**Oryza sativa Os02g0100300 protein (Os02g0100300) [A0A0P0VDP5]**

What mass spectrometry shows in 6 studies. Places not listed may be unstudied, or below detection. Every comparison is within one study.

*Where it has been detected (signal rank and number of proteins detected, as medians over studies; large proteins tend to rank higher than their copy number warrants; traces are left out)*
  cultured cells [no. 300 of 1900 (1 study)]
  seed [no. 1000 of 6000 (1 study)]
  seedling [no. 1400 of 4200 (1 study)]
  leaf [no. 2900 of 7700 (4 studies, 1100 to 5300)]

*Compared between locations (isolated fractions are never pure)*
  seed vs leaf [Oryza sativa]: 10-fold higher (n=3)